## Diaminopimelate decarboxylase 1, chloroplastic (LYSA1), Arabidopsis thaliana

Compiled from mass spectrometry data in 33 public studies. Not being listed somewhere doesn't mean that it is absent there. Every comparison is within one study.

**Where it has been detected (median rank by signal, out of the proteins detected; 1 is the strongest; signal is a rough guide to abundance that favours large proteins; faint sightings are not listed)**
* mature pollen [rank 650 of 3700 (1 study)]
* rosette [rank 850 of 3800 (3 studies, 650 to 1100)]
* root [rank 1600 of 7100 (4 studies, 1200 to 2900)]
* seedling [rank 1300 of 4000 (13 studies, middle half 1100 to 1700)]
* shoot [rank 1600 of 5200 (4 studies, 990 to 2100)]
* seedling (Arabidopsis thaliana with Actinacidiphila bryophytorum) [rank 1200 of 2400 (1 study)]
* seedling (Arabidopsis thaliana with Actinacidiphila cocklensis) [rank 1200 of 2400 (1 study)]
* leaf [rank 1200 of 2200 (6 studies, 560 to 2100)]
* whole plant [rank 2100 of 4600 (4 studies, 1500 to 5200)]
* cell suspension culture [rank 2600 of 4800 (1 study)]
* seed [rank 3800 of 7800 (1 study)]

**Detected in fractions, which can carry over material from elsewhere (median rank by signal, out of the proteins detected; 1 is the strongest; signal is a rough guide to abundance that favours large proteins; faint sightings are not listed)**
* cell suspension culture, soluble fraction [rank 840 of 6000 (1 study)]

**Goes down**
* Arabidopsis thaliana plants | nitrogen starvation vs control with nitrogen, in atg5 knockout | 1.6x (n=4)
* Arabidopsis thaliana plants | nitrogen starvation vs control with nitrogen, in atg7 knockout | 1.6x (n=4)
* Arabidopsis thaliana plants | nitrogen starvation vs control with nitrogen, in atg8 nine-gene mutant | 1.5x (n=4)